Bacillus subtilis sftA – DNA translocase SftA

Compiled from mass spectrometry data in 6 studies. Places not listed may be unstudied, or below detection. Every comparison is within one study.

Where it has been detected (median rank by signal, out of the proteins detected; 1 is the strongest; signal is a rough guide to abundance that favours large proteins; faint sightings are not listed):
• cultured cells  #540 of 1700 (5 studies, 310 to 1100)
• pellicle biofilm  #890 of 2500 (1 study)

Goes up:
• Bacillus subtilis 168 cells grown in LB | ymcA deletion vs (p)ppGpp0 parent, late exponential phase | 1.5x (n=4)

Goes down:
• Bacillus subtilis PY79 cells with stop codons in rsbRA and rsbS and deletion of other stressosome components | 3% ethanol (60 min) vs untreated, in rsbRA/rsbS stop-codon strain | 1.6x (n=3)
• Bacillus subtilis 168 cells grown in LB | transition phase vs late exponential phase, wild type | 1.5x (n=4)
• pellicle biofilm of Bacillus subtilis NCIB 3610 | 20 h vs 8 h of biofilm growth | 1.8x (n=3)
• pellicle biofilm of Bacillus subtilis NCIB 3610 | 32 h vs 8 h of biofilm growth | 2.9x (n=3)